dind, Diamond, Drosophila melanogaster

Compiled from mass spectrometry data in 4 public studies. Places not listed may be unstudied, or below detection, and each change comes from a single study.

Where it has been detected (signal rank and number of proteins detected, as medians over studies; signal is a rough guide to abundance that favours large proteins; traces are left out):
• prepupa  rank 3800 of 6900 (1 study)
• larva  rank 3400 of 5000 (1 study)

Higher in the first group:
• dissected guts of adult female Drosophila melanogaster; P. entomophila infection (16 h) vs uninfected: 1.8× (n=5)

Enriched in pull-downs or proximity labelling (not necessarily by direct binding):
• anti-FLAG pull-downs from Drosophila melanogaster OSCs expressing Shu-FLAG vs anti-FLAG pull-downs from Drosophila melanogaster OSCs expressing luciferase-FLAG; Shu-FLAG pull-down vs luciferase-FLAG pull-down: quantified only in Shu-FLAG (n=3)
• ovaries of transgenic Drosophila melanogaster expressing TurboID fusions; Zucchini-TurboID pull-down vs NES-TurboID control: 4.7× (n=6)